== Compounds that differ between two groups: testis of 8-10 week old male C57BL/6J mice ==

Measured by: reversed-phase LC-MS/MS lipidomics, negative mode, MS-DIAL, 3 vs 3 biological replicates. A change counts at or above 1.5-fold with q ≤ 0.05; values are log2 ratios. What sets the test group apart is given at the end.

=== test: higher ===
- PI 18:0_20:2: +4.5, 3/3 agree, q=1e-06
- PE 16:0_18:2: +4.4, 3/3 agree, q=1e-07
- PC O-16:0/20:3: +4.2, 3/3 agree, q=1e-06
- PS 16:0_18:2: +4.2, 3/3 agree, q=1e-06
- PE 16:0_20:3: +4.0, 3/3 agree, q=1e-07
- PC 18:2_24:5: +3.9, 3/3 agree, q=9e-07
- PE 18:1_18:2: +3.9, 3/3 agree, q=4e-07
- PI 18:0_18:2: +3.9, 3/3 agree, q=2e-06
- PI 16:0_20:3: +3.8, 3/3 agree, q=2e-06
- PC 20:2_20:2: +3.7, 3/3 agree, q=2e-06
- PE 16:1_18:2: +3.7, 3/3 agree, q=3e-05
- PE 18:0_18:2: +3.4, 3/3 agree, q=8e-07
- PG 18:1_18:2: +3.3, 3/3 agree, q=3e-06
- PI O-16:0_20:3: +3.2, 3/3 agree, q=3e-05
- PE O-16:0/20:3: +3.2, 3/3 agree, q=6e-06
- PE 18:1_20:3: +3.2, 3/3 agree, q=2e-06
- PI 18:0_20:3: +3.1, 3/3 agree, q=6e-06
- PE O-18:3_24:5: +3.0, 3/3 agree, q=9e-05
- PE O-16:1/18:2: +3.0, 3/3 agree, q=2e-06
- CL 18:2_18:2_18:2_18:2: +2.9, 3/3 agree, q=4e-05
- PE 18:2_18:2: +2.9, 3/3 agree, q=2e-06
- OxPE 16:0_22:5+2O: +2.9, 3/3 agree, q=1e-05
- PG 18:2_22:6: +2.9, 3/3 agree, q=2e-06
- PC 18:1_18:2: +2.8, 3/3 agree, q=1e-06
- LPE 18:2: +2.8, 3/3 agree, q=3e-05
- PI 16:0_20:1: +2.8, 3/3 agree, q=6e-06
- FA 20:2: +2.8, 3/3 agree, q=3e-05
- PS 18:1_18:1: +2.8, 3/3 agree, q=2e-06
- PE O-16:1/20:3: +2.7, 3/3 agree, q=2e-06
- LPE 20:3: +2.7, 3/3 agree, q=7e-05
- PC 16:1_22:6: +2.7, 3/3 agree, q=2e-06
- PS 16:0_20:3: +2.7, 3/3 agree, q=2e-06
- PC 16:0_18:2: +2.7, 3/3 agree, q=4e-07
- CL 18:2_18:2_18:2_20:5: +2.7, 3/3 agree, q=7e-05
- SM 18:1;O2/28:5: +2.6, 3/3 agree, q=2e-06
- PC 16:0_24:3: +2.6, 3/3 agree, q=2e-06
- PI 18:1_20:3: +2.6, 3/3 agree, q=2e-05
- PE 18:0_20:3: +2.5, 3/3 agree, q=2e-06
- PE 17:0_18:2: +2.5, 3/3 agree, q=2e-05
- PI 17:0_20:3: +2.5, 3/3 agree, q=1e-05
- PI 16:0_20:5: +2.4, 3/3 agree, q=3e-05
- PE O-16:0/18:2: +2.4, 3/3 agree, q=6e-06
- PC 18:0_18:2: +2.3, 3/3 agree, q=2e-06
- Cer 18:1;O2/22:2: +2.3, 3/3 agree, q=6e-06
- PG 18:2_18:2: +2.2, 3/3 agree, q=5e-05
- PE 18:0_20:2: +2.2, 3/3 agree, q=8e-06
- OxPC 16:0_18:2+2O: +2.2, 3/3 agree, q=0.02
- PE O-18:1_18:2: +2.1, 3/3 agree, q=8e-06
- PG 16:0_18:2: +2.0, 3/3 agree, q=2e-05
- PG 18:1_18:1: +2.0, 3/3 agree, q=3e-05
- PC 20:4_20:4: +2.0, 3/3 agree, q=0.001
- PC 18:0_20:2: +2.0, 3/3 agree, q=1e-05
- PG 18:1_20:3: +1.9, 3/3 agree, q=9e-05
- PE O-18:0_18:2: +1.9, 3/3 agree, q=6e-05
- PE 20:2_22:6: +1.8, 3/3 agree, q=2e-05
- PC 16:1_18:2: +1.7, 3/3 agree, q=0.0001
- FA 20:3: +1.6, 3/3 agree, q=0.001
- PS 18:1_22:6: +1.6, 3/3 agree, q=2e-05
- PS 18:0_20:3: +1.6, 3/3 agree, q=0.0004
- PE 18:0_24:4: +1.6, 3/3 agree, q=0.0001
- PE 18:1_24:4: +1.5, 3/3 agree, q=7e-05
- Cer 18:1;O2/24:2: +1.5, 3/3 agree, q=5e-06
- Cer 18:2;O2/24:1: +1.5, 3/3 agree, q=0.0002
- PS 22:6_22:6: +1.5, 3/3 agree, q=0.0002
- LPC 18:2: +1.4, 3/3 agree, q=0.0004
- PE 16:0_24:4: +1.4, 3/3 agree, q=5e-05
- PC 18:1_20:2: +1.4, 3/3 agree, q=3e-05
- OxPC 16:0_18:2+1O: +1.4, 3/3 agree, q=0.03
- PE O-16:0_24:4: +1.3, 3/3 agree, q=0.002
- PI O-18:1_20:3: +1.3, 3/3 agree, q=0.0004
- PE 16:0_20:5: +1.3, 3/3 agree, q=0.001
- PS O-16:0/22:6: +1.3, 3/3 agree, q=5e-05
- PG 18:1_22:6: +1.3, 3/3 agree, q=9e-05
- PE O-16:0/20:1: +1.2, 3/3 agree, q=0.0006
- PC 18:1_18:1: +1.2, 3/3 agree, q=2e-05
- PE O-18:2_24:4: +1.2, 3/3 agree, q=7e-05
- PE 18:1_18:1: +1.2, 3/3 agree, q=0.0002
- PE 18:1_20:1: +1.2, 3/3 agree, q=0.0006
- PE O-18:1/18:1: +1.1, 3/3 agree, q=0.0006
- PE O-18:0/18:1: +1.1, 3/3 agree, q=0.0004
- PE O-18:3_22:6: +1.1, 3/3 agree, q=0.001
- PE O-18:1/24:4: +1.1, 3/3 agree, q=0.0008
- LPS 22:6: +1.1, 3/3 agree, q=0.004
- CL 18:1_18:2_18:2_18:2: +1.1, 3/3 agree, q=0.0003
- PE 18:2_22:6: +1.1, 3/3 agree, q=0.0006
- Cer 18:1;O2/28:5: +1.1, 3/3 agree, q=5e-05
- PE 18:1_22:6: +1.0, 3/3 agree, q=0.0001
- PS 16:0_22:6: +1.0, 3/3 agree, q=4e-05
- OxPC 18:1_18:2+1O: +1.0, 3/3 agree, q=0.04
- PE O-18:0_24:4: +0.9, 3/3 agree, q=0.01
- PE 18:0_24:5: +0.9, 3/3 agree, q=0.0009
- PS 40:9: +0.9, 3/3 agree, q=0.0002
- PE O-16:1_24:4: +0.9, 3/3 agree, q=0.008
- SM 18:1;O2/28:4: +0.9, 3/3 agree, q=0.005
- PC 16:0_20:3: +0.8, 3/3 agree, q=0.0002
- PC O-16:1_24:5: +0.8, 3/3 agree, q=0.001
- PE O-16:1_24:5: +0.8, 3/3 agree, q=0.0003
- PE 18:1_24:5: +0.8, 3/3 agree, q=0.002
- Cer 18:1;O2/28:4: +0.8, 3/3 agree, q=0.007
- LPI 18:1: +0.8, 3/3 agree, q=0.009
- Cer 18:0;O2/16:0: +0.8, 3/3 agree, q=0.02
- PC 20:2_22:6: +0.8, 3/3 agree, q=0.003
- LPC 20:3: +0.8, 3/3 agree, q=0.003
- PI 16:1_20:4: +0.8, 3/3 agree, q=0.005
- PE O-15:0_22:6: +0.8, 3/3 agree, q=0.005
- CL 18:1_18:1_18:1_18:2: +0.7, 3/3 agree, q=0.003
- PC O-18:1/20:3: +0.7, 3/3 agree, q=0.03
- Cer 18:1;O2/22:1: +0.6, 3/3 agree, q=0.005
- CL 36:3_38:7: +0.6, 3/3 agree, q=0.008
- PC O-16:0/24:4: +0.6, 3/3 agree, q=0.04
- Cer 33:0;O3: +0.6, 3/3 agree, q=0.01
- Cer 18:1;O2/24:1: +0.6, 3/3 agree, q=0.008
- PI 18:0_18:1: +0.6, 3/3 agree, q=0.008

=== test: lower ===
- PG 22:5_22:5: -8.4, 3/3 agree, q=2e-08
- PC O-16:0/22:5: -7.5, 3/3 agree, q=2e-08
- PC 18:0_22:5: -7.4, 3/3 agree, q=5e-08
- Cer 18:1;O2/32:5: -7.3, 3/3 agree, q=3e-07
- PG 22:5_22:6: -7.0, 3/3 agree, q=6e-08
- FA 32:5: -7.0, 3/3 agree, q=0.0002
- PC 16:0_22:5: -6.5, 3/3 agree, q=4e-08
- PE O-16:1/22:5: -6.5, 3/3 agree, q=2e-08
- LPE 22:5: -6.4, 3/3 agree, q=1e-05
- Cer 18:1;O2/30:5: -6.4, 3/3 agree, q=2e-08
- FA 30:5: -6.1, 3/3 agree, q=2e-06
- LPG 22:5: -6.0, 3/3 agree, q=2e-06
- SM 18:1;O2/30:5: -6.0, 3/3 agree, q=8e-07
- PE 16:0_22:5: -5.9, 3/3 agree, q=4e-08
- DLCL 38:4: -5.9, 3/3 agree, q=1e-06
- LPC 22:5: -5.8, 3/3 agree, q=2e-05
- PS 18:1_20:4: -5.6, 3/3 agree, q=2e-08
- PI 18:0_22:5: -5.5, 3/3 agree, q=1e-06
- Cer 18:1;O2/24:5: -5.4, 3/3 agree, q=4e-07
- PC 20:4_28:5: -5.4, 3/3 agree, q=8e-06
- PC 18:0_20:4: -5.2, 3/3 agree, q=1e-06
- PC O-16:1/22:5: -5.1, 3/3 agree, q=1e-07
- PS 18:0_20:4;O3: -5.1, 3/3 agree, q=1e-05
- DLCL 38:5: -4.6, 3/3 agree, q=5e-06
- PS 20:4_20:4: -4.5, 3/3 agree, q=3e-07
- PC 16:0_30:5: -4.1, 3/3 agree, q=2e-06
- PE 18:1_22:5: -3.7, 3/3 agree, q=9e-07
- PC 16:0_20:4: -3.6, 3/3 agree, q=2e-06
- PC 18:1_22:5: -3.6, 3/3 agree, q=8e-07
- PC 22:5_22:5: -3.5, 3/3 agree, q=3e-06
- PC 20:4_24:4: -3.4, 3/3 agree, q=1e-05
- PC 16:0_28:5: -3.1, 3/3 agree, q=5e-06
- PE 22:5_22:5: -3.1, 3/3 agree, q=2e-06
- LPC 20:4: -2.9, 3/3 agree, q=6e-06
- PE 18:0_22:5: -2.8, 3/3 agree, q=1e-06
- PE O-16:0_22:5: -2.8, 3/3 agree, q=8e-07
- FA 22:5: -2.7, 3/3 agree, q=0.001
- PE O-18:1/20:4: -2.7, 3/3 agree, q=2e-06
- FA 28:5: -2.6, 3/3 agree, q=2e-05
- PC 35:4: -2.5, 3/3 agree, q=4e-05
- PC 20:4_22:5: -2.5, 3/3 agree, q=1e-05
- PE O-16:1/22:4: -2.5, 3/3 agree, q=9e-06
- PE O-16:0/16:1: -2.4, 3/3 agree, q=3e-05
- PE O-16:1/20:4: -2.4, 3/3 agree, q=4e-06
- PS 22:5_22:6: -2.4, 3/3 agree, q=1e-05
- CL 18:1_20:3_18:1_20:3: -2.3, 3/3 agree, q=7e-05
- FA 20:4: -2.3, 3/3 agree, q=1e-05
- PC 18:0_22:4: -2.3, 3/3 agree, q=0.0002
- PE O-16:0_22:4: -2.1, 3/3 agree, q=7e-05
- PC 16:0_22:4: -2.1, 3/3 agree, q=1e-05
- PE O-18:1/22:5: -2.0, 3/3 agree, q=2e-06
- PE 20:1_22:5: -2.0, 3/3 agree, q=2e-05
- FA 22:3: -2.0, 3/3 agree, q=0.0002
- PC 18:1_20:4: -1.9, 3/3 agree, q=5e-06
- PE 18:0_22:4: -1.8, 3/3 agree, q=1e-05
- OxPC 16:0_22:5;O2: -1.8, 3/3 agree, q=0.02
- PE 16:1_20:4: -1.8, 3/3 agree, q=2e-05
- PC 16:0_24:6: -1.7, 3/3 agree, q=4e-06
- CL 18:2_18:2_18:2_22:3: -1.7, 3/3 agree, q=4e-05
- PC O-16:0/22:4: -1.7, 3/3 agree, q=9e-05
- PC O-16:0/20:4: -1.7, 3/3 agree, q=0.0002
- PC 20:1_22:5: -1.7, 3/3 agree, q=0.0001
- FA 22:4: -1.6, 3/3 agree, q=0.0001
- PI 34:3: -1.5, 3/3 agree, q=3e-05
- PS 40:7: -1.5, 3/3 agree, q=2e-05
- PS 18:0_20:4: -1.5, 3/3 agree, q=4e-05
- LPE 20:4: -1.5, 3/3 agree, q=5e-05
- PE 16:0_20:4: -1.4, 3/3 agree, q=0.0001
- PG 20:4_22:6: -1.4, 3/3 agree, q=0.0002
- PI 18:0_20:4: -1.4, 3/3 agree, q=2e-05
- OxPC 16:0_20:4+1O: -1.4, 3/3 agree, q=0.01
- PC 16:0_18:3: -1.4, 3/3 agree, q=0.0002
- PE 18:1_20:4: -1.3, 3/3 agree, q=4e-05
- PC 18:0_22:6: -1.3, 3/3 agree, q=0.0002
- PC O-18:1/22:5: -1.3, 3/3 agree, q=0.0001
- PS 38:7: -1.3, 3/3 agree, q=0.002
- PS 16:0_20:4: -1.3, 3/3 agree, q=0.0005
- PE 18:0_20:4: -1.3, 3/3 agree, q=0.0001
- PC 18:2_20:2: -1.3, 3/3 agree, q=3e-05
- PC O-18:0/22:5: -1.2, 3/3 agree, q=0.01
- PC O-18:0/20:4: -1.2, 3/3 agree, q=0.0006
- PG 20:4_22:5: -1.2, 3/3 agree, q=0.0001
- LPI 20:4: -1.2, 3/3 agree, q=0.008
- PE O-16:1_22:3: -1.1, 3/3 agree, q=0.0006
- PC 17:0_20:4: -1.1, 3/3 agree, q=0.003
- CL 16:0_16:0_16:0: -1.0, 3/3 agree, q=0.004
- PI 17:0_20:4: -1.0, 3/3 agree, q=0.0002
- PE O-18:0_20:4: -1.0, 3/3 agree, q=0.009
- PI 40:7: -1.0, 3/3 agree, q=0.0009
- PI 38:7: -1.0, 3/3 agree, q=0.0005
- PI 16:0_20:4: -1.0, 3/3 agree, q=9e-05
- PI O-16:0/20:4: -0.9, 3/3 agree, q=0.0005
- PE 17:0_20:4: -0.9, 3/3 agree, q=0.001
- CL 18:2_18:2_18:2_22:5: -0.8, 3/3 agree, q=0.006
- LPS 16:0: -0.8, 3/3 agree, q=0.009
- PC O-16:0/16:1: -0.8, 3/3 agree, q=0.0005
- CL 34:2_36:4: -0.7, 3/3 agree, q=0.01
- PE O-14:1_18:1: -0.7, 3/3 agree, q=0.002
- PE 16:0_22:4: -0.7, 3/3 agree, q=0.003
- PE O-14:0_22:5: -0.7, 3/3 agree, q=0.004
- PG 16:0_16:1: -0.6, 3/3 agree, q=0.01
- DLCL 16:0_16:0: -0.6, 3/3 agree, q=0.006
- PC 16:0_16:0: -0.6, 3/3 agree, q=0.001
- LPS 18:0: -0.6, 3/3 agree, q=0.03
- OxPG 16:0_20:3+2O: -0.6, 3/3 agree, q=0.006
- HBMP 16:0/16:0-16:0: -0.6, 3/3 agree, q=0.05
- PC 16:0_22:6: -0.6, 3/3 agree, q=0.0004

The two groups: Fads2 knockout vs wild type. Whole testis from adult male C57BL/6J mice lacking Fads2 was compared with wild-type testis by reversed-phase LC-MS/MS lipidomics in negative ion mode. Fads2 encodes the delta-6 desaturase required to make arachidonic acid and docosapentaenoic acid (22:5), which testis lipids are normally rich in.

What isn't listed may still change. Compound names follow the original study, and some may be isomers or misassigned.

Most species carrying 22:5 and 20:4 fall steeply, as do germ-cell ceramides and sphingomyelins with 30:5 and 32:5 chains. Lipids with 18:2, 20:2 and 20:3 rise in their place. Fads2-deficient males are known to have impaired spermatogenesis, so part of this shift likely reflects fewer germ cells rather than altered synthesis alone.